YLR307C-A (Uncharacterized protein YLR307C-A), Saccharomyces cerevisiae [Q3E825]

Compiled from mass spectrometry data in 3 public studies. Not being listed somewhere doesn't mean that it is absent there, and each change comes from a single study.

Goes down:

  whi2 deletion vs wild type — Saccharomyces cerevisiae P1 strain colonies grown 4 days on GMA medium — 2× (n=3)
  5 h vs 0 h in sporulation medium — diploid SK1 budding yeast cells — 3.4× (n=3)
  10 h vs 0 h in sporulation medium — diploid SK1 budding yeast cells — 2.9× (n=3)

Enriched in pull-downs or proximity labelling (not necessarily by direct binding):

  Lsm7-TAP pull-down vs total extract — TAP-tag purifications from Saccharomyces cerevisiae cells vs total protein extract of Saccharomyces cerevisiae cells — quantified only in Lsm7 pull-down (n=3)
  Pab1-TAP pull-down vs total extract — TAP-tag purifications from Saccharomyces cerevisiae cells vs total protein extract of Saccharomyces cerevisiae cells — quantified only in Pab1 pull-down (n=3)
  Pat1-TAP pull-down vs total extract — TAP-tag purifications from Saccharomyces cerevisiae cells vs total protein extract of Saccharomyces cerevisiae cells — quantified only in Pat1 pull-down (n=3)